# Protein content of human HEK293 Flp-In T-REx cells without an inducible fusion protein [1-280 of 3368]

The parental HEK293 Flp-In T-REx line is built for tetracycline-inducible expression of a transgene from a single genomic site. Here the parental cells carry no transgene and serve as a baseline. The cells were crosslinked with formaldehyde and lysed in a mild NP-40 buffer. Insoluble material was spun out before the lysate was digested.

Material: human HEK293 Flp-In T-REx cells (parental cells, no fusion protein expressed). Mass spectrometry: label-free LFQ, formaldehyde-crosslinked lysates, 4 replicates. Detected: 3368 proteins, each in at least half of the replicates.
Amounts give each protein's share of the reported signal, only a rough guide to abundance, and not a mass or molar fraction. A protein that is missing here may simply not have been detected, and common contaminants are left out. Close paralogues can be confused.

| rank | symbol | description | abundance (%) |
| --- | --- | --- | --- |
| 1 | EEF1A1/EEF1A1P5 | Elongation factor 1-alpha 1 | 2.7 |
| 2 | HSPD1 | 60 kDa heat shock protein, mitochondrial | 2.2 |
| 3 | HSPA1B/HSPA1A | Heat shock 70 kDa protein 1B | 2.1 |
| 4 | HSP90AA1 | Heat shock protein HSP 90-alpha | 1.7 |
| 5 | ATP5F1B | ATP synthase F(1) complex subunit beta, mitochondrial | 1.6 |
| 6 | ACTB | Actin, cytoplasmic 1 | 1.5 |
| 7 | TUBA1B/TUBA4A | Tubulin alpha-1B chain | 1.4 |
| 8 | HSP90B1 | Endoplasmin | 1.2 |
| 9 | EEF2 | Elongation factor 2 | 1.1 |
| 10 | ENO1 | Alpha-enolase | 1.1 |
| 11 | GAPDH | Glyceraldehyde-3-phosphate dehydrogenase | 1.1 |
| 12 | HSPA8 | Heat shock cognate 71 kDa protein | 1 |
| 13 | ATP5F1A | ATP synthase F(1) complex subunit alpha, mitochondrial | 0.99 |
| 14 | PKM | Pyruvate kinase PKM | 0.94 |
| 15 | HSPA9 | Stress-70 protein, mitochondrial | 0.92 |
| 16 | FASN | Fatty acid synthase | 0.92 |
| 17 | HSP90AB1 | Heat shock protein HSP 90-beta | 0.85 |
| 18 | SLC25A5 | ADP/ATP translocase 2 | 0.8 |
| 19 | TUBB4B | Tubulin beta-4B chain | 0.8 |
| 20 | CKB | Creatine kinase B-type | 0.74 |
| 21 | HSPA5 | Endoplasmic reticulum chaperone BiP | 0.7 |
| 22 | MDH2 | Malate dehydrogenase, mitochondrial | 0.63 |
| 23 | PPIA | Peptidyl-prolyl cis-trans isomerase A | 0.62 |
| 24 | YWHAE | 14-3-3 protein epsilon | 0.61 |
| 25 | CALR | Calreticulin | 0.6 |
| 26 | PDIA3 | Protein disulfide-isomerase A3 | 0.56 |
| 27 | PRDX1 | Peroxiredoxin-1 | 0.52 |
| 28 | CANX | Calnexin | 0.52 |
| 29 | HSPE1 | 10 kDa heat shock protein, mitochondrial | 0.49 |
| 30 | ALDOA | Fructose-bisphosphate aldolase A | 0.47 |
| 31 | TPI1 | Triosephosphate isomerase | 0.46 |
| 32 | LDHB | L-lactate dehydrogenase B chain | 0.46 |
| 33 | EIF4A1 | Eukaryotic initiation factor 4A-I | 0.43 |
| 34 | C1QBP | Complement component 1 Q subcomponent-binding protein, mitochondrial | 0.42 |
| 35 | CCT8 | T-complex protein 1 subunit theta | 0.41 |
| 36 | LRPPRC | Leucine-rich PPR motif-containing protein, mitochondrial | 0.4 |
| 37 | NME2 | Nucleoside diphosphate kinase B | 0.4 |
| 38 | P4HB | Protein disulfide-isomerase | 0.36 |
| 39 | ATP1A1 | Sodium/potassium-transporting ATPase subunit alpha-1 | 0.36 |
| 40 | LDHA | L-lactate dehydrogenase A chain | 0.35 |
| 41 | CCT3 | T-complex protein 1 subunit gamma | 0.34 |
| 42 | SHMT2 | Serine hydroxymethyltransferase, mitochondrial | 0.33 |
| 43 | GANAB | Neutral alpha-glucosidase AB | 0.33 |
| 44 | TUFM | Elongation factor Tu, mitochondrial | 0.33 |
| 45 | RACK1 | Small ribosomal subunit protein RACK1 | 0.32 |
| 46 | PHB1 | Prohibitin 1 | 0.32 |
| 47 | ACTN4 | Alpha-actinin-4 | 0.32 |
| 48 | CCT2 | T-complex protein 1 subunit beta | 0.31 |
| 49 | PHB2 | Prohibitin-2 | 0.29 |
| 50 | EEF1G | Elongation factor 1-gamma | 0.29 |
| 51 | CFL1 | Cofilin-1 | 0.29 |
| 52 | GOT2 | Aspartate aminotransferase, mitochondrial | 0.29 |
| 53 | RAN | GTP-binding nuclear protein Ran | 0.28 |
| 54 | PFN1 | Profilin-1 | 0.28 |
| 55 | EIF5A/EIF5AL1/EIF5A2 | Eukaryotic translation initiation factor 5A-1 | 0.27 |
| 56 | CCT5 | T-complex protein 1 subunit epsilon | 0.27 |
| 57 | PGK1 | Phosphoglycerate kinase 1 | 0.27 |
| 58 | CCT4 | T-complex protein 1 subunit delta | 0.27 |
| 59 | FKBP4 | Peptidyl-prolyl cis-trans isomerase FKBP4 | 0.27 |
| 60 | TCP1 | T-complex protein 1 subunit alpha | 0.27 |
| 61 | CS | Citrate synthase, mitochondrial | 0.26 |
| 62 | PRKCSH | Glucosidase 2 subunit beta | 0.26 |
| 63 | TRAP1 | Heat shock protein 75 kDa, mitochondrial | 0.26 |
| 64 | VCP | Transitional endoplasmic reticulum ATPase | 0.26 |
| 65 | ALDH18A1 | Delta-1-pyrroline-5-carboxylate synthase | 0.26 |
| 66 | DYNC1H1 | Cytoplasmic dynein 1 heavy chain 1 | 0.25 |
| 67 | PGAM1 | Phosphoglycerate mutase 1 | 0.25 |
| 68 | PDIA4 | Protein disulfide-isomerase A4 | 0.25 |
| 69 | TUBB | Tubulin beta chain | 0.24 |
| 70 | ATP2A2 | Sarcoplasmic/endoplasmic reticulum calcium ATPase 2 | 0.24 |
| 71 | CLTC | Clathrin heavy chain 1 | 0.24 |
| 72 | GPI | Glucose-6-phosphate isomerase | 0.24 |
| 73 | OAT | Ornithine aminotransferase, mitochondrial | 0.23 |
| 74 | CCT7 | T-complex protein 1 subunit eta | 0.22 |
| 75 | HSPA4 | Heat shock 70 kDa protein 4 | 0.22 |
| 76 | ACLY | ATP-citrate synthase | 0.22 |
| 77 | UBA1 | Ubiquitin-like modifier-activating enzyme 1 | 0.22 |
| 78 | PRKDC | DNA-dependent protein kinase catalytic subunit | 0.21 |
| 79 | CCT6A | T-complex protein 1 subunit zeta | 0.21 |
| 80 | PRDX3 | Thioredoxin-dependent peroxide reductase, mitochondrial | 0.21 |
| 81 | FLNA | Filamin-A | 0.2 |
| 82 | PRDX4 | Peroxiredoxin-4 | 0.19 |
| 83 | RPL4 | Large ribosomal subunit protein uL4 | 0.19 |
| 84 | RPN1 | Dolichyl-diphosphooligosaccharide--protein glycosyltransferase subunit 1 | 0.19 |
| 85 | HMGB1/HMGB1P1 | High mobility group protein B1 | 0.19 |
| 86 | PA2G4 | Proliferation-associated protein 2G4 | 0.19 |
| 87 | AHCY | Adenosylhomocysteinase | 0.19 |
| 88 | RPS3 | Small ribosomal subunit protein uS3 | 0.18 |
| 89 | VDAC1 | Non-selective voltage-gated ion channel VDAC1 | 0.18 |
| 90 | PPIB | Peptidyl-prolyl cis-trans isomerase B | 0.18 |
| 91 | MTHFD1 | C-1-tetrahydrofolate synthase, cytoplasmic | 0.18 |
| 92 | UCHL1 | Ubiquitin carboxyl-terminal hydrolase isozyme L1 | 0.18 |
| 93 | SLC25A3 | Solute carrier family 25 member 3 | 0.17 |
| 94 | ACAT1 | Acetyl-CoA acetyltransferase, mitochondrial | 0.17 |
| 95 | RPSA | Small ribosomal subunit protein uS2 | 0.17 |
| 96 | PARP1 | Poly [ADP-ribose] polymerase 1 | 0.17 |
| 97 | HSPH1 | Heat shock protein 105 kDa | 0.17 |
| 98 | GLUD1/GLUD2 | Glutamate dehydrogenase 1, mitochondrial | 0.17 |
| 99 | HSD17B4 | Peroxisomal multifunctional enzyme type 2 | 0.17 |
| 100 | TKT | Transketolase | 0.17 |
| 101 | PPA1 | Inorganic pyrophosphatase | 0.16 |
| 102 | RPS2 | Small ribosomal subunit protein uS5 | 0.16 |
| 103 | RPS4X | Small ribosomal subunit protein eS4, X isoform | 0.16 |
| 104 | CALU | Calumenin | 0.16 |
| 105 | PGRMC1 | Membrane-associated progesterone receptor component 1 | 0.15 |
| 106 | ATP5PO | ATP synthase peripheral stalk subunit OSCP, mitochondrial | 0.15 |
| 107 | H1-4 | Histone H1.4 | 0.15 |
| 108 | TXNDC5 | Thioredoxin domain-containing protein 5 | 0.15 |
| 109 | SERBP1 | SERPINE1 mRNA-binding protein 1 | 0.15 |
| 110 | PHGDH | D-3-phosphoglycerate dehydrogenase | 0.15 |
| 111 | SDHA | Succinate dehydrogenase [ubiquinone] flavoprotein subunit, mitochondrial | 0.15 |
| 112 | MYH9 | Myosin-9 | 0.15 |
| 113 | RPL7A | Large ribosomal subunit protein eL8 | 0.15 |
| 114 | RPS3A | Small ribosomal subunit protein eS1 | 0.14 |
| 115 | HSD17B10 | 3-hydroxyacyl-CoA dehydrogenase type-2 | 0.14 |
| 116 | PRDX2 | Peroxiredoxin-2 | 0.14 |
| 117 | PDIA6 | Protein disulfide-isomerase A6 | 0.14 |
| 118 | CSE1L | Exportin-2 | 0.13 |
| 119 | STIP1 | Stress-induced-phosphoprotein 1 | 0.13 |
| 120 | RPL3 | Large ribosomal subunit protein uL3 | 0.13 |
| 121 | PRDX6 | Peroxiredoxin-6 | 0.13 |
| 122 | EIF4G1 | Eukaryotic translation initiation factor 4 gamma 1 | 0.13 |
| 123 | KPNB1 | Importin subunit beta-1 | 0.13 |
| 124 | RPS27A/UBC | Ubiquitin-ribosomal protein eS31 fusion protein | 0.13 |
| 125 | IMPDH2 | Inosine-5'-monophosphate dehydrogenase 2 | 0.13 |
| 126 | SSBP1 | Single-stranded DNA-binding protein, mitochondrial | 0.13 |
| 127 | AIFM1 | Apoptosis-inducing factor 1, mitochondrial | 0.13 |
| 128 | CALM3/CALM2/CALM1 | Calmodulin-3 | 0.13 |
| 129 | RPL13 | Large ribosomal subunit protein eL13 | 0.12 |
| 130 | ACO2 | Aconitate hydratase, mitochondrial | 0.12 |
| 131 | LRRC59 | Leucine-rich repeat-containing protein 59 | 0.12 |
| 132 | PCNA | Proliferating cell nuclear antigen | 0.12 |
| 133 | RPL6 | Large ribosomal subunit protein eL6 | 0.12 |
| 134 | GDI2 | Rab GDP dissociation inhibitor beta | 0.12 |
| 135 | COX4I1 | Cytochrome c oxidase subunit 4 isoform 1, mitochondrial | 0.12 |
| 136 | GART | Trifunctional purine biosynthetic protein adenosine-3 | 0.12 |
| 137 | ETFA | Electron transfer flavoprotein subunit alpha, mitochondrial | 0.12 |
| 138 | CAD | Multifunctional protein CAD | 0.12 |
| 139 | IPO5 | Importin-5 | 0.12 |
| 140 | UQCRC1 | Cytochrome b-c1 complex subunit 1, mitochondrial | 0.12 |
| 141 | RPLP0/RPLP0P6 | Large ribosomal subunit protein uL10 | 0.12 |
| 142 | SET/SETSIP | Protein SET | 0.12 |
| 143 | RAB7A | Ras-related protein Rab-7a | 0.12 |
| 144 | EPRS1 | Bifunctional glutamate/proline--tRNA ligase | 0.12 |
| 145 | DLD | Dihydrolipoyl dehydrogenase, mitochondrial | 0.12 |
| 146 | VDAC2 | Non-selective voltage-gated ion channel VDAC2 | 0.11 |
| 147 | UQCRC2 | Cytochrome b-c1 complex subunit 2, mitochondrial | 0.11 |
| 148 | ANXA2/ANXA2P2 | Annexin A2 | 0.11 |
| 149 | COPA | Coatomer subunit alpha | 0.11 |
| 150 | RAB11B/RAB11A | Ras-related protein Rab-11B | 0.11 |
| 151 | TUBB2B | Tubulin beta-2B chain | 0.11 |
| 152 | PCBP1 | Poly(rC)-binding protein 1 | 0.11 |
| 153 | MIF | Macrophage migration inhibitory factor | 0.11 |
| 154 | ANP32A | Acidic leucine-rich nuclear phosphoprotein 32 family member A | 0.11 |
| 155 | RANBP1 | Ran-specific GTPase-activating protein | 0.11 |
| 156 | ECHS1 | Enoyl-CoA hydratase, mitochondrial | 0.11 |
| 157 | TXN | Thioredoxin | 0.11 |
| 158 | PARK7 | Parkinson disease protein 7 | 0.11 |
| 159 | RPS11 | Small ribosomal subunit protein uS17 | 0.11 |
| 160 | PAICS | Bifunctional phosphoribosylaminoimidazole carboxylase/phosphoribosylaminoimidazole succinocarboxamide synthetase | 0.1 |
| 161 | HYOU1 | Hypoxia up-regulated protein 1 | 0.1 |
| 162 | ETFB | Electron transfer flavoprotein subunit beta | 0.1 |
| 163 | RPS8 | Small ribosomal subunit protein eS8 | 0.1 |
| 164 | PEBP1 | Phosphatidylethanolamine-binding protein 1 | 0.1 |
| 165 | RPL10A | Large ribosomal subunit protein uL1 | 0.1 |
| 166 | AK2 | Adenylate kinase 2, mitochondrial | 0.099 |
| 167 | RPL5 | Large ribosomal subunit protein uL18 | 0.099 |
| 168 | LONP1 | Lon protease homolog, mitochondrial | 0.099 |
| 169 | ATP5F1C | ATP synthase F(1) complex subunit gamma, mitochondrial | 0.099 |
| 170 | TLN1 | Talin-1 | 0.098 |
| 171 | SFXN1 | Sideroflexin-1 | 0.098 |
| 172 | PGD | 6-phosphogluconate dehydrogenase, decarboxylating | 0.097 |
| 173 | EIF3A | Eukaryotic translation initiation factor 3 subunit A | 0.097 |
| 174 | RAB1A | Ras-related protein Rab-1A | 0.097 |
| 175 | XRCC6 | X-ray repair cross-complementing protein 6 | 0.096 |
| 176 | RPL7 | Large ribosomal subunit protein uL30 | 0.096 |
| 177 | PCBP2 | Poly(rC)-binding protein 2 | 0.095 |
| 178 | PABPC1 | Polyadenylate-binding protein 1 | 0.094 |
| 179 | PPP2R1A | Serine/threonine-protein phosphatase 2A 65 kDa regulatory subunit A alpha isoform | 0.094 |
| 180 | RPLP2 | Large ribosomal subunit protein P2 | 0.094 |
| 181 | RPL27 | Large ribosomal subunit protein eL27 | 0.094 |
| 182 | BSG | Basigin | 0.093 |
| 183 | MCM3 | DNA replication licensing factor MCM3 | 0.092 |
| 184 | SSB | Lupus La protein | 0.091 |
| 185 | YWHAZ | 14-3-3 protein zeta/delta | 0.091 |
| 186 | EIF3B | Eukaryotic translation initiation factor 3 subunit B | 0.091 |
| 187 | PDHA1 | Pyruvate dehydrogenase E1 component subunit alpha, somatic form, mitochondrial | 0.091 |
| 188 | LMAN2 | Vesicular integral-membrane protein VIP36 | 0.088 |
| 189 | PFKP | ATP-dependent 6-phosphofructokinase, platelet type | 0.088 |
| 190 | RPS9 | Small ribosomal subunit protein uS4 | 0.087 |
| 191 | DDX3X | ATP-dependent RNA helicase DDX3X | 0.087 |
| 192 | ATP5PB | ATP synthase peripheral stalk subunit b, mitochondrial | 0.087 |
| 193 | PTGES3 | Prostaglandin E synthase 3 | 0.087 |
| 194 | EEF1D | Elongation factor 1-delta | 0.087 |
| 195 | VARS1 | Valine--tRNA ligase | 0.087 |
| 196 | TIMM50 | Mitochondrial import inner membrane translocase subunit TIM50 | 0.086 |
| 197 | GCN1 | Stalled ribosome sensor GCN1 | 0.086 |
| 198 | IDH3A | Isocitrate dehydrogenase [NAD] subunit alpha, mitochondrial | 0.086 |
| 199 | PDHB | Pyruvate dehydrogenase E1 component subunit beta, mitochondrial | 0.085 |
| 200 | UBE2V1 | Ubiquitin-conjugating enzyme E2 variant 1 | 0.085 |
| 201 | NAP1L1 | Nucleosome assembly protein 1-like 1 | 0.083 |
| 202 | RPS14 | Small ribosomal subunit protein uS11 | 0.083 |
| 203 | LMAN1 | Protein ERGIC-53 | 0.082 |
| 204 | NASP | Nuclear autoantigenic sperm protein | 0.082 |
| 205 | RPS16 | Small ribosomal subunit protein uS9 | 0.081 |
| 206 | RUVBL2 | RuvB-like 2 | 0.08 |
| 207 | TBCA | Tubulin-specific chaperone A | 0.08 |
| 208 | ATIC | Bifunctional purine biosynthesis protein ATIC | 0.08 |
| 209 | TFRC | Transferrin receptor protein 1 | 0.08 |
| 210 | PLS3 | Plastin-3 | 0.08 |
| 211 | HADHA | Trifunctional enzyme subunit alpha, mitochondrial | 0.079 |
| 212 | RPS18 | Small ribosomal subunit protein uS13 | 0.079 |
| 213 | CYB5R3 | NADH-cytochrome b5 reductase 3 | 0.079 |
| 214 | RPL12 | Large ribosomal subunit protein uL11 | 0.079 |
| 215 | GLO1 | Lactoylglutathione lyase | 0.079 |
| 216 | ECH1 | Delta(3,5)-Delta(2,4)-dienoyl-CoA isomerase, mitochondrial | 0.079 |
| 217 | NCL | Nucleolin | 0.078 |
| 218 | PMPCB | Mitochondrial-processing peptidase subunit beta | 0.078 |
| 219 | RPL23 | Large ribosomal subunit protein uL14 | 0.078 |
| 220 | RPL18 | Large ribosomal subunit protein eL18 | 0.078 |
| 221 | SERPINH1 | Serpin H1 | 0.078 |
| 222 | RPL8 | Large ribosomal subunit protein uL2 | 0.078 |
| 223 | GATD3 | Glutamine amidotransferase-like class 1 domain-containing protein 3, mitochondrial | 0.077 |
| 224 | RPS12 | Small ribosomal subunit protein eS12 | 0.077 |
| 225 | TIMM44 | Mitochondrial import inner membrane translocase subunit TIM44 | 0.077 |
| 226 | RAB5C | Ras-related protein Rab-5C | 0.077 |
| 227 | YWHAQ | 14-3-3 protein theta | 0.077 |
| 228 | CAND1 | Cullin-associated NEDD8-dissociated protein 1 | 0.077 |
| 229 | TUBB8 | Tubulin beta-8 chain | 0.076 |
| 230 | RPL17 | Large ribosomal subunit protein uL22 | 0.076 |
| 231 | NUDC | Nuclear migration protein nudC | 0.076 |
| 232 | EIF3I | Eukaryotic translation initiation factor 3 subunit I | 0.076 |
| 233 | RHOA | Transforming protein RhoA | 0.076 |
| 234 | BCAP31 | B-cell receptor-associated protein 31 | 0.076 |
| 235 | RPL23A | Large ribosomal subunit protein uL23 | 0.075 |
| 236 | TARS1 | Threonine--tRNA ligase 1, cytoplasmic | 0.074 |
| 237 | MCM4 | DNA replication licensing factor MCM4 | 0.074 |
| 238 | IARS2 | Isoleucine--tRNA ligase, mitochondrial | 0.074 |
| 239 | ACAA2 | 3-ketoacyl-CoA thiolase, mitochondrial | 0.074 |
| 240 | YBX3 | Y-box-binding protein 3 | 0.073 |
| 241 | EEF1B2 | Elongation factor 1-beta | 0.073 |
| 242 | PITRM1 | Presequence protease, mitochondrial | 0.073 |
| 243 | RUVBL1 | RuvB-like 1 | 0.073 |
| 244 | ALDH2 | Aldehyde dehydrogenase, mitochondrial | 0.073 |
| 245 | RPS13 | Small ribosomal subunit protein uS15 | 0.073 |
| 246 | RPS5 | Small ribosomal subunit protein uS7 | 0.072 |
| 247 | TRIM28 | Transcription intermediary factor 1-beta | 0.072 |
| 248 | MCM2 | DNA replication licensing factor MCM2 | 0.072 |
| 249 | XRCC5 | X-ray repair cross-complementing protein 5 | 0.071 |
| 250 | CACYBP | Calcyclin-binding protein | 0.071 |
| 251 | PSMC2 | 26S proteasome regulatory subunit 7 | 0.071 |
| 252 | RPL10 | Large ribosomal subunit protein uL16 | 0.07 |
| 253 | RAB6A | Ras-related protein Rab-6A | 0.07 |
| 254 | ME2 | NAD-dependent malic enzyme, mitochondrial | 0.07 |
| 255 | RPL27A | Large ribosomal subunit protein uL15 | 0.07 |
| 256 | TMPO | Lamina-associated polypeptide 2, isoform alpha | 0.069 |
| 257 | SDHB | Succinate dehydrogenase [ubiquinone] iron-sulfur subunit, mitochondrial | 0.069 |
| 258 | LTA4H | Leukotriene A-4 hydrolase | 0.069 |
| 259 | LETM1 | Mitochondrial proton/calcium exchanger protein | 0.069 |
| 260 | MCM5 | DNA replication licensing factor MCM5 | 0.068 |
| 261 | RPL32 | Large ribosomal subunit protein eL32 | 0.068 |
| 262 | UBA2 | SUMO-activating enzyme subunit 2 | 0.068 |
| 263 | SLC25A13 | Electrogenic aspartate/glutamate antiporter SLC25A13, mitochondrial | 0.068 |
| 264 | ATP1B3 | Sodium/potassium-transporting ATPase subunit beta-3 | 0.068 |
| 265 | CTPS1 | CTP synthase 1 | 0.067 |
| 266 | RBBP7 | Histone-binding protein RBBP7 | 0.067 |
| 267 | RCC2 | Protein RCC2 | 0.067 |
| 268 | MCM6 | DNA replication licensing factor MCM6 | 0.067 |
| 269 | PSMD2 | 26S proteasome non-ATPase regulatory subunit 2 | 0.066 |
| 270 | YBX1 | Y-box-binding protein 1 | 0.066 |
| 271 | RPN2 | Dolichyl-diphosphooligosaccharide--protein glycosyltransferase subunit 2 | 0.066 |
| 272 | YARS1 | Tyrosine--tRNA ligase, cytoplasmic | 0.065 |
| 273 | SLC25A11 | Mitochondrial 2-oxoglutarate/malate carrier protein | 0.065 |
| 274 | SLC25A6 | ADP/ATP translocase 3 | 0.065 |
| 275 | RPS19 | Small ribosomal subunit protein eS19 | 0.065 |
| 276 | PSMA1 | Proteasome subunit alpha type-1 | 0.065 |
| 277 | EMD | Emerin | 0.065 |
| 278 | MCM7 | DNA replication licensing factor MCM7 | 0.063 |
| 279 | CAP1 | Adenylyl cyclase-associated protein 1 | 0.063 |
| 280 | NPEPPS | Puromycin-sensitive aminopeptidase | 0.063 |

The most abundant proteins are translation elongation factors, cytosolic and mitochondrial chaperones (HSP90, HSP70 family, HSPD1), glycolytic enzymes and ATP synthase F1 subunits, which is a typical profile for a cultured cell line. Because insoluble material was removed after lysis, chromatin-bound and other poorly soluble proteins are likely under-represented.